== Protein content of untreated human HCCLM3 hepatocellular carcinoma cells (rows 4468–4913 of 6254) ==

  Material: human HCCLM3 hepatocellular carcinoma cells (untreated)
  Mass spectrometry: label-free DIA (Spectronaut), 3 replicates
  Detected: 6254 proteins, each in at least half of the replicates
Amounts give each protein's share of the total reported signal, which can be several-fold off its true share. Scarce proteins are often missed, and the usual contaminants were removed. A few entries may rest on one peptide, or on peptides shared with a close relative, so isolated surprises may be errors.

symbol	description	amount (ppm)
CDCA8	Borealin	13
MTMR2	Phosphatidylinositol-3,5-bisphosphate 3-phosphatase MTMR2	13
RBPJ	Recombining binding protein suppressor of hairless	13
VLDLR	Very low-density lipoprotein receptor	13
PRKCD	Protein kinase C delta type	13
DNTTIP1	Deoxynucleotidyltransferase terminal-interacting protein 1	13
SARNP	SAP domain-containing ribonucleoprotein	13
TRIM11	E3 ubiquitin-protein ligase TRIM11	13
IKBKB	Inhibitor of nuclear factor kappa-B kinase subunit beta	13
EHMT1	Histone-lysine N-methyltransferase EHMT1	13
IFT140	Intraflagellar transport protein 140 homolog	13
PIGN	GPI ethanolamine phosphate transferase 1	13
PANX1	Pannexin-1	13
TPST1	Protein-tyrosine sulfotransferase 1	13
CWC15	Spliceosome-associated protein CWC15 homolog	13
PLIN4	Perilipin-4	13
GALNT4	Polypeptide N-acetylgalactosaminyltransferase 4	13
MED4	Mediator of RNA polymerase II transcription subunit 4	13
PRMT3	Protein arginine N-methyltransferase 3	13
MFGE8	Lactadherin	13
CFAP298	Cilia- and flagella-associated protein 298	13
TMEM63A	Mechanosensitive cation channel TMEM63A	13
RBM6	RNA-binding protein 6	13
SESTD1	SEC14 domain and spectrin repeat-containing protein 1	13
TTK	Dual specificity protein kinase TTK	13
TRMT11	tRNA (guanine(10)-N(2))-methyltransferase TRMT11	12
USP19	Ubiquitin carboxyl-terminal hydrolase 19	12
RPS6KA4	Ribosomal protein S6 kinase alpha-4	12
DBT	Lipoamide acyltransferase component of branched-chain alpha-keto acid dehydrogenase complex, mitochondrial	12
ADIRF	Adipogenesis regulatory factor	12
NSMAF	Protein FAN	12
PHKA1	Phosphorylase b kinase regulatory subunit alpha, skeletal muscle isoform	12
GOLGA7	Golgin subfamily A member 7	12
TAF9B	Transcription initiation factor TFIID subunit 9B	12
CD58	Lymphocyte function-associated antigen 3	12
PHIP	PH-interacting protein	12
FASTKD5	FAST kinase domain-containing protein 5, mitochondrial	12
NUDT16L1	Tudor-interacting repair regulator protein	12
GMDS	GDP-mannose 4,6 dehydratase	12
MAP2K5	Dual specificity mitogen-activated protein kinase kinase 5	12
CRKL	Crk-like protein	12
RBM22	Pre-mRNA-splicing factor RBM22	12
RIDA	2-iminobutanoate/2-iminopropanoate deaminase	12
HSPB6	Heat shock protein beta-6	12
WIPI2	WD repeat domain phosphoinositide-interacting protein 2	12
CDK13	Cyclin-dependent kinase 13	12
YTHDF2	YTH domain-containing family protein 2	12
TDP1	Tyrosyl-DNA phosphodiesterase 1	12
GTF2B	Transcription initiation factor IIB	12
ELF2	ETS-related transcription factor Elf-2	12
UBFD1	Ubiquitin domain-containing protein UBFD1	12
DTX3L	E3 ubiquitin-protein ligase DTX3L	12
GLMP	Glycosylated lysosomal membrane protein	12
TBC1D10B	TBC1 domain family member 10B	12
STRA6	Receptor for retinol uptake STRA6	12
THYN1	Thymocyte nuclear protein 1	12
INSR	Insulin receptor	12
PMM1	Phosphomannomutase 1	12
SLU7	Pre-mRNA-splicing factor SLU7	12
CZIB	CXXC motif containing zinc binding protein	12
PGGT1B	Geranylgeranyl transferase type-1 subunit beta	12
ETV3	ETS translocation variant 3	12
PRIM1	DNA primase small subunit	12
MED27	Mediator of RNA polymerase II transcription subunit 27	12
TRMT13	tRNA:m(4)X modification enzyme TRM13 homolog	12
CAMK2G	Calcium/calmodulin-dependent protein kinase type II subunit gamma	12
GATD3	Glutamine amidotransferase-like class 1 domain-containing protein 3, mitochondrial	12
PTGFRN	Prostaglandin F2 receptor negative regulator	12
ISG15	Ubiquitin-like protein ISG15	12
REXO4	RNA exonuclease 4	12
MDC1	Mediator of DNA damage checkpoint protein 1	12
PIGO	GPI ethanolamine phosphate transferase 3, catalytic subunit	12
SLC2A13	Proton myo-inositol cotransporter	12
EBAG9	Receptor-binding cancer antigen expressed on SiSo cells	12
CDK7	Cyclin-dependent kinase 7	12
SPC25	Kinetochore protein Spc25	12
PI4KA	Phosphatidylinositol 4-kinase alpha	12
SBF1	Myotubularin-related protein 5	12
NDUFA6	NADH dehydrogenase [ubiquinone] 1 alpha subcomplex subunit 6	12
PEX3	Peroxisomal biogenesis factor 3	12
LRPAP1	Alpha-2-macroglobulin receptor-associated protein	12
SLC9A6	Sodium/hydrogen exchanger 6	12
CCNT1	Cyclin-T1	12
PPCS	Phosphopantothenate--cysteine ligase	12
CUL9	Cullin-9	12
ULK1	Serine/threonine-protein kinase ULK1	12
RAB5IF	GEL complex subunit OPTI	12
ANAPC4	Anaphase-promoting complex subunit 4	12
DNASE2	Deoxyribonuclease-2-alpha	12
POLR3H	DNA-directed RNA polymerase III subunit RPC8	12
FAM234A	Protein FAM234A	12
CCDC93	Coiled-coil domain-containing protein 93	12
PRCP	Lysosomal Pro-X carboxypeptidase	12
PNPLA6	Patatin-like phospholipase domain-containing protein 6	12
VPS25	Vacuolar protein-sorting-associated protein 25	12
SETD2	Histone-lysine N-methyltransferase SETD2	12
GTF2H1	General transcription factor IIH subunit 1	12
NFXL1	NF-X1-type zinc finger protein NFXL1	12
PGS1	CDP-diacylglycerol--glycerol-3-phosphate 3-phosphatidyltransferase, mitochondrial	12
CCDC91	Coiled-coil domain-containing protein 91	12
TANC1	Protein TANC1	12
SDHD	Succinate dehydrogenase [ubiquinone] cytochrome b small subunit, mitochondrial	12
FPGS	Folylpolyglutamate synthase, mitochondrial	12
SCAF1	Splicing factor, arginine/serine-rich 19	12
CARNMT1	Carnosine N-methyltransferase	12
INPP5K	Inositol polyphosphate 5-phosphatase K	12
SGSH	N-sulphoglucosamine sulphohydrolase	12
ELP2	Elongator complex protein 2	12
RIT1	GTP-binding protein Rit1	12
STEEP1	STING ER exit protein	12
TRIM33	E3 ubiquitin-protein ligase TRIM33	12
SNAP29	Synaptosomal-associated protein 29	12
COX17	Cytochrome c oxidase copper chaperone	12
DLGAP5	Disks large-associated protein 5	12
CHAF1B	Chromatin assembly factor 1 subunit B	12
STRIP2	Striatin-interacting protein 2	12
SMG5	Nonsense-mediated mRNA decay factor SMG5	12
NDC1	Nucleoporin NDC1	12
WDR48	WD repeat-containing protein 48	12
AKAP12	A-kinase anchor protein 12	12
SHC1	SHC-transforming protein 1	12
POLR3D	DNA-directed RNA polymerase III subunit RPC4	12
SHCBP1	SHC SH2 domain-binding protein 1	12
FAM118B	Protein FAM118B	12
FLT1	Vascular endothelial growth factor receptor 1	12
RFC1	Replication factor C subunit 1	12
PLA2G15	Lysosomal phospholipase A and acyltransferase	12
TACC1	Transforming acidic coiled-coil-containing protein 1	12
PDPR	Pyruvate dehydrogenase phosphatase regulatory subunit, mitochondrial	12
MT-ND5	NADH-ubiquinone oxidoreductase chain 5	12
SLC4A2	Anion exchange protein 2	12
HNF4A	Hepatocyte nuclear factor 4-alpha	12
SLC25A17	Peroxisomal membrane protein PMP34	12
MAP7	Ensconsin	12
CCM2	Cerebral cavernous malformations 2 protein	12
TRAPPC12	Trafficking protein particle complex subunit 12	12
USP4	Ubiquitin carboxyl-terminal hydrolase 4	12
AMFR	E3 ubiquitin-protein ligase AMFR	12
UQCC2	Ubiquinol-cytochrome c reductase complex assembly factor 2	12
PDCD2	Programmed cell death protein 2	12
TPRG1L	Tumor protein p63-regulated gene 1-like protein	12
CROT	Peroxisomal carnitine O-octanoyltransferase	12
GDAP1	Ganglioside-induced differentiation-associated protein 1	12
ZNFX1	NFX1-type zinc finger-containing protein 1	12
RRAGA	Ras-related GTP-binding protein A	12
NOP9	Nucleolar protein 9	12
FLRT3	Leucine-rich repeat transmembrane protein FLRT3	12
NEK6	Serine/threonine-protein kinase Nek6	12
KXD1	KxDL motif-containing protein 1	12
RASA4B/RASA4	Ras GTPase-activating protein 4B	12
DENND10	DENN domain-containing protein 10	12
DOCK6	Dedicator of cytokinesis protein 6	12
APOBEC3C	DNA dC->dU-editing enzyme APOBEC-3C	12
NOL8	Nucleolar protein 8	12
CDC16	Cell division cycle protein 16 homolog	12
UBR1	E3 ubiquitin-protein ligase UBR1	12
STAM2	Signal transducing adapter molecule 2	12
RNASEH2A	Ribonuclease H2 subunit A	12
ARHGEF16	Rho guanine nucleotide exchange factor 16	11
ZNG1B	Zinc-regulated GTPase metalloprotein activator 1B	11
SLC25A52/SLC25A51	Mitochondrial nicotinamide adenine dinucleotide transporter SLC25A52	11
PTPN6	Tyrosine-protein phosphatase non-receptor type 6	11
VPS26C	Vacuolar protein sorting-associated protein 26C	11
CYP1B1	Cytochrome P450 1B1	11
PCM1	Pericentriolar material 1 protein	11
ABCA6	ATP-binding cassette sub-family A member 6	11
TRAPPC6B	Trafficking protein particle complex subunit 6B	11
TLCD4	TLC domain-containing protein 4	11
KIAA0930	Uncharacterized protein KIAA0930	11
TDRD7	Tudor domain-containing protein 7	11
XRN1	5'-3' exoribonuclease 1	11
NUDT8	Mitochondrial coenzyme A diphosphatase NUDT8	11
MRPS33	Small ribosomal subunit protein mS33	11
ZC3HAV1L	Zinc finger CCCH-type antiviral protein 1-like	11
SEC22A	Vesicle-trafficking protein SEC22a	11
AKAP1	A-kinase anchor protein 1, mitochondrial	11
TARBP1	tRNA (guanosine(18)-2'-O)-methyltransferase TARBP1	11
PREX1	Phosphatidylinositol 3,4,5-trisphosphate-dependent Rac exchanger 1 protein	11
RMND5A	E3 ubiquitin-protein transferase RMND5A	11
MITD1	MIT domain-containing protein 1	11
SETMAR	Histone-lysine N-methyltransferase SETMAR	11
SPIN1	Spindlin-1	11
UCHL3	Ubiquitin carboxyl-terminal hydrolase isozyme L3	11
C19orf12	Protein C19orf12	11
ATF2	Cyclic AMP-dependent transcription factor ATF-2	11
POLR1D	DNA-directed RNA polymerases I and III subunit RPAC2	11
PLEKHA5	Pleckstrin homology domain-containing family A member 5	11
CHAF1A	Chromatin assembly factor 1 subunit A	11
PRAF2	PRA1 family protein 2	11
TRIM24	Transcription intermediary factor 1-alpha	11
PRAG1	Inactive tyrosine-protein kinase PRAG1	11
PPP6R2	Serine/threonine-protein phosphatase 6 regulatory subunit 2	11
STARD3NL	STARD3 N-terminal-like protein	11
USP11	Ubiquitin carboxyl-terminal hydrolase 11	11
MED15	Mediator of RNA polymerase II transcription subunit 15	11
CPNE2	Copine-2	11
TMEM131	Transmembrane protein 131	11
NDUFAF6	NADH dehydrogenase (ubiquinone) complex I, assembly factor 6	11
TCP11L1	T-complex protein 11-like protein 1	11
TPCN1	Two pore channel protein 1	11
STARD7	StAR-related lipid transfer protein 7, mitochondrial	11
SYNRG	Synergin gamma	11
TPRKB	EKC/KEOPS complex subunit TPRKB	11
PYGO2	Pygopus homolog 2	11
DHPS	Deoxyhypusine synthase	11
INTS6	Integrator complex subunit 6	11
EML1	Echinoderm microtubule-associated protein-like 1	11
PGM5	Phosphoglucomutase-like protein 5	11
TLK2	Serine/threonine-protein kinase tousled-like 2	11
RASAL2	Ras GTPase-activating protein nGAP	11
GCFC2	Intron Large complex component GCFC2	11
LMF2	Lipase maturation factor 2	11
KCTD14	BTB/POZ domain-containing protein KCTD14	11
LRCH3	DISP complex protein LRCH3	11
SUZ12	Polycomb protein SUZ12	11
UTP3	Something about silencing protein 10	11
INPPL1	Phosphatidylinositol 3,4,5-trisphosphate 5-phosphatase 2	11
FAM83G	Protein FAM83G	11
POLG	DNA polymerase subunit gamma-1	11
SPC24	Kinetochore protein Spc24	11
NDC80	Kinetochore protein NDC80 homolog	11
LIMCH1	LIM and calponin homology domains-containing protein 1	11
ZC3H18	Zinc finger CCCH domain-containing protein 18	11
CEP170	Centrosomal protein of 170 kDa	11
GLIPR1	Glioma pathogenesis-related protein 1	11
NUDCD2	NudC domain-containing protein 2	11
MEAK7	MTOR-associated protein MEAK7	11
LRRC14	Leucine-rich repeat-containing protein 14	11
FECH	Ferrochelatase, mitochondrial	11
SLC25A32	Solute carrier family 25 member 32	11
NDE1	Nuclear distribution protein nudE homolog 1	11
YRDC	Threonylcarbamoyl-AMP synthase	11
CEP44	Centrosomal protein of 44 kDa	11
EP300	Histone acetyltransferase p300	11
EIF4EBP1	Eukaryotic translation initiation factor 4E-binding protein 1	11
GMEB2	Glucocorticoid modulatory element-binding protein 2	11
TOLLIP	Toll-interacting protein	11
NCOR1	Nuclear receptor corepressor 1	11
FBXO30	F-box only protein 30	11
YTHDC2	3'-5' RNA helicase YTHDC2	11
COL6A3	Collagen alpha-3(VI) chain	11
UBE2A	Ubiquitin-conjugating enzyme E2 A	11
STEAP3	Metalloreductase STEAP3	11
TRMT2B	tRNA (uracil-5-)-methyltransferase homolog B	11
ABI2	Abl interactor 2	11
CDK5RAP1	Mitochondrial tRNA methylthiotransferase CDK5RAP1	11
ZC3H7B	Zinc finger CCCH domain-containing protein 7B	11
YY1AP1	YY1-associated protein 1	11
ATAD2	ATPase family AAA domain-containing protein 2	11
BAIAP2	BAR/IMD domain-containing adapter protein 2	11
SPAG5	Sperm-associated antigen 5	11
TOE1	Target of EGR1 protein 1	11
SLC7A1	High affinity cationic amino acid transporter 1	11
NLRX1	NLR family member X1	11
NAPRT	Nicotinate phosphoribosyltransferase	11
TENT4B	Terminal nucleotidyltransferase 4B	11
DMAC1	Distal membrane-arm assembly complex protein 1	11
MEIS1/MEIS2	Homeobox protein Meis1	11
QRSL1	Glutamyl-tRNA(Gln) amidotransferase subunit A, mitochondrial	11
MID1IP1	Mid1-interacting protein 1	11
NOA1	Nitric oxide-associated protein 1	11
YEATS4	YEATS domain-containing protein 4	11
HCFC2	Host cell factor 2	11
AGFG2	Arf-GAP domain and FG repeat-containing protein 2	11
PGM2L1	Glucose 1,6-bisphosphate synthase	11
ARFGAP2	ADP-ribosylation factor GTPase-activating protein 2	11
RRAGC	Ras-related GTP-binding protein C	11
SCAMP1	Secretory carrier-associated membrane protein 1	11
AFAP1	Actin filament-associated protein 1	11
MGAT5	Alpha-1,6-mannosylglycoprotein 6-beta-N-acetylglucosaminyltransferase A	11
ENAH	Protein enabled homolog	11
BAZ2A	Bromodomain adjacent to zinc finger domain protein 2A	11
RNF214	RING finger protein 214	11
NT5DC3	5'-nucleotidase domain-containing protein 3	11
PPTC7	Protein phosphatase PTC7 homolog	11
THADA	tRNA (32-2'-O)-methyltransferase regulator THADA	11
JOSD2	Josephin-2	11
MKRN1	E3 ubiquitin-protein ligase makorin-1	11
ARFGEF3	Brefeldin A-inhibited guanine nucleotide-exchange protein 3	11
GET1	Guided entry of tail-anchored proteins factor 1	11
PHETA1	Sesquipedalian-1	11
VEZT	Vezatin	11
FBXO4	F-box only protein 4	11
TSKU	Tsukushi	11
NUP50	Nuclear pore complex protein Nup50	11
KIDINS220	Kinase D-interacting substrate of 220 kDa	11
COG8	Conserved oligomeric Golgi complex subunit 8	11
CHD1	Chromodomain-helicase-DNA-binding protein 1	11
ARHGEF35	Rho guanine nucleotide exchange factor 35	11
RIOX2	Ribosomal oxygenase 2	11
NECAP2	Adaptin ear-binding coat-associated protein 2	11
ANKRD27	Ankyrin repeat domain-containing protein 27	11
FASTKD1	FAST kinase domain-containing protein 1, mitochondrial	11
KTI12	Protein KTI12 homolog	11
ZNF277	Zinc finger protein 277	11
RBM27	RNA-binding protein 27	11
ST3GAL5	Lactosylceramide alpha-2,3-sialyltransferase	11
TRIM38	E3 ubiquitin-protein ligase TRIM38	10
JAG1	Protein jagged-1	10
CKS1B	Cyclin-dependent kinases regulatory subunit 1	10
ASAP1	Arf-GAP with SH3 domain, ANK repeat and PH domain-containing protein 1	10
HINT3	Adenosine 5'-monophosphoramidase HINT3	10
PEX14	Peroxisomal membrane protein PEX14	10
ZBTB7A	Zinc finger and BTB domain-containing protein 7A	10
TRIM5	Tripartite motif-containing protein 5	10
TMEM181	Transmembrane protein 181	10
TSC22D2	TSC22 domain family protein 2	10
VAC14	Protein VAC14 homolog	10
ANKHD1	Ankyrin repeat and KH domain-containing protein 1	10
MINDY3	Ubiquitin carboxyl-terminal hydrolase MINDY-3	10
FUT8	Alpha-(1,6)-fucosyltransferase	10
NF1	Neurofibromin	10
TAF5	Transcription initiation factor TFIID subunit 5	10
LPXN	Leupaxin	10
RAB11FIP5	Rab11 family-interacting protein 5	10
GPX1	Glutathione peroxidase 1	10
NSUN5	28S rRNA (cytosine-C(5))-methyltransferase	10
DDAH1	N(G),N(G)-dimethylarginine dimethylaminohydrolase 1	10
STAG1	Cohesin subunit SA-1	10
PDE3B	cGMP-inhibited 3',5'-cyclic phosphodiesterase 3B	10
HSF1	Heat shock factor protein 1	10
SYNJ2	Synaptojanin-2	10
PAXIP1	PAX-interacting protein 1	10
TOM1	Target of Myb1 membrane trafficking protein	10
MBD2	Methyl-CpG-binding domain protein 2	10
MTX3	Metaxin-3	10
TYSND1	Peroxisomal leader peptide-processing protease	10
ANKMY2	Ankyrin repeat and MYND domain-containing protein 2	10
HSPG2	Basement membrane-specific heparan sulfate proteoglycan core protein	10
DHX34	Probable ATP-dependent RNA helicase DHX34	10
YY1	Transcriptional repressor protein YY1	10
EXT2	Exostosin-2	10
ARHGAP18	Rho GTPase-activating protein 18	10
PLIN2	Perilipin-2	10
CENPF	Centromere protein F	10
PKMYT1	Membrane-associated tyrosine- and threonine-specific cdc2-inhibitory kinase	10
SURF6	Surfeit locus protein 6	10
CHMP1A	Charged multivesicular body protein 1a	10
TAF6	Transcription initiation factor TFIID subunit 6	10
MRPL20	Large ribosomal subunit protein bL20m	10
COMMD2	COMM domain-containing protein 2	10
TTC9	Tetratricopeptide repeat protein 9A	10
TIMMDC1	Complex I assembly factor TIMMDC1, mitochondrial	10
UPF2	Regulator of nonsense transcripts 2	10
MED14	Mediator of RNA polymerase II transcription subunit 14	10
MLYCD	Malonyl-CoA decarboxylase, mitochondrial	10
PIK3C3	Phosphatidylinositol 3-kinase catalytic subunit type 3	10
RNF149	E3 ubiquitin-protein ligase RNF149	10
TOMM7	Mitochondrial import receptor subunit TOM7 homolog	10
NFKBIB	NF-kappa-B inhibitor beta	10
NKAP	NF-kappa-B-activating protein	10
GPATCH11	G patch domain-containing protein 11	10
LIMD1	LIM domain-containing protein 1	10
ATP6V0A2	V-type proton ATPase 116 kDa subunit a 2	10
GTF2H2C	General transcription factor IIH subunit 2-like protein	10
IDNK	Probable gluconokinase	10
PHPT1	14 kDa phosphohistidine phosphatase	10
FLCN	Folliculin	10
PTRH1	Peptidyl-tRNA hydrolase	10
POLR3E	DNA-directed RNA polymerase III subunit RPC5	10
SLC30A6	Zinc transporter 6	10
LONP2	Lon protease homolog 2, peroxisomal	10
HDAC7	Histone deacetylase 7	10
GXYLT1	Glucoside xylosyltransferase 1	10
PARD6B	Partitioning defective 6 homolog beta	10
TMEM184B	Transmembrane protein 184B	10
PIK3CB	Phosphatidylinositol 4,5-bisphosphate 3-kinase catalytic subunit beta isoform	10
INTS5	Integrator complex subunit 5	10
MED10	Mediator of RNA polymerase II transcription subunit 10	10
RAD54B	DNA repair and recombination protein RAD54B	10
AARSD1	Alanyl-tRNA editing protein Aarsd1	10
DMXL2	DmX-like protein 2	10
ARHGEF12	Rho guanine nucleotide exchange factor 12	10
FAM177A1	Protein FAM177A1	10
WDR83	WD repeat domain-containing protein 83	10
MAPK9	Mitogen-activated protein kinase 9	10
TIA1	Cytotoxic granule associated RNA binding protein TIA1	10
CNNM4	Metal transporter CNNM4	10
UBAC2	Ubiquitin-associated domain-containing protein 2	10
AKAP10	A-kinase anchor protein 10, mitochondrial	10
AMPD3	AMP deaminase 3	10
LSM1	U6 snRNA-associated Sm-like protein LSm1	9.9
PPP1R16A	Protein phosphatase 1 regulatory subunit 16A	9.9
GDAP2	Ganglioside-induced differentiation-associated protein 2	9.9
CHCHD5	Coiled-coil-helix-coiled-coil-helix domain-containing protein 5	9.9
USP8	Ubiquitin carboxyl-terminal hydrolase 8	9.9
KBTBD2	Kelch repeat and BTB domain-containing protein 2	9.9
CERS6	Ceramide synthase 6	9.9
ALG9	Alpha-1,2-mannosyltransferase ALG9	9.9
H1-3	Histone H1.3	9.9
RFX5	DNA-binding protein RFX5	9.9
PDZD8	PDZ domain-containing protein 8	9.9
RING1	E3 ubiquitin-protein ligase RING1	9.9
SPG7	Mitochondrial inner membrane m-AAA protease component paraplegin	9.8
SCRN2	Secernin-2	9.8
FPGT	Fucose-1-phosphate guanylyltransferase	9.8
GUK1	Guanylate kinase	9.8
SAT2	Thialysine N-epsilon-acetyltransferase	9.8
FAM83H	Protein FAM83H	9.8
C2orf69	Mitochondrial protein C2orf69	9.8
TRAPPC8	Trafficking protein particle complex subunit 8	9.8
PELO	Protein pelota homolog	9.8
KIF1C	Kinesin-like protein KIF1C	9.8
LIN9	Protein lin-9 homolog	9.8
EIF1AD	Probable RNA-binding protein EIF1AD	9.8
ENGASE	Cytosolic endo-beta-N-acetylglucosaminidase	9.8
BICD1	Protein bicaudal D homolog 1	9.8
SERINC3	Serine incorporator 3	9.8
CCNYL1	Cyclin-Y-like protein 1	9.8
SLC7A6OS	Probable RNA polymerase II nuclear localization protein SLC7A6OS	9.8
GNB1L	Guanine nucleotide-binding protein subunit beta-like protein 1	9.8
DYNC1I1	Cytoplasmic dynein 1 intermediate chain 1	9.8
EFL1	Elongation factor-like GTPase 1	9.7
TTC13	Tetratricopeptide repeat protein 13	9.7
CHURC1	Protein Churchill	9.7
DHX57	Putative ATP-dependent RNA helicase DHX57	9.7
RNF40	E3 ubiquitin-protein ligase BRE1B	9.7
TDP2	Tyrosyl-DNA phosphodiesterase 2	9.7
DENND4C	DENN domain-containing protein 4C	9.7
ACTR5	Actin-related protein 5	9.7
NSL1	Kinetochore-associated protein NSL1 homolog	9.7
LEPROTL1	Leptin receptor overlapping transcript-like 1	9.7
PACSIN1	Protein kinase C and casein kinase substrate in neurons protein 1	9.7
CAMSAP2	Calmodulin-regulated spectrin-associated protein 2	9.7
ABT1	Activator of basal transcription 1	9.7
REPS1	RalBP1-associated Eps domain-containing protein 1	9.7
POLA2	DNA polymerase alpha subunit B	9.7
PANK4	4'-phosphopantetheine phosphatase	9.6
NUFIP2	FMR1-interacting protein NUFIP2	9.6
MAPKAP1	Target of rapamycin complex 2 subunit MAPKAP1	9.6
PARP16	Protein mono-ADP-ribosyltransferase PARP16	9.6
VPS37A	Vacuolar protein sorting-associated protein 37A	9.6
GUF1	Translation factor GUF1, mitochondrial	9.6
TMA16	Translation machinery-associated protein 16	9.6
NCAPH2	Condensin-2 complex subunit H2	9.6
LRCH1	Leucine-rich repeat and calponin homology domain-containing protein 1	9.6
CA2	Carbonic anhydrase 2	9.6
TMEM267	Transmembrane protein 267	9.6
IFIT5	Interferon-induced protein with tetratricopeptide repeats 5	9.6
LRRC57	Leucine-rich repeat-containing protein 57	9.6
PDSS1	All trans-polyprenyl-diphosphate synthase PDSS1	9.6
KYAT1	Kynurenine--oxoglutarate transaminase 1	9.6
POLR1G	DNA-directed RNA polymerase I subunit RPA34	9.6
SMNDC1	Survival of motor neuron-related-splicing factor 30	9.6
TTC27	Tetratricopeptide repeat protein 27	9.6
GSTM4	Glutathione S-transferase Mu 4	9.6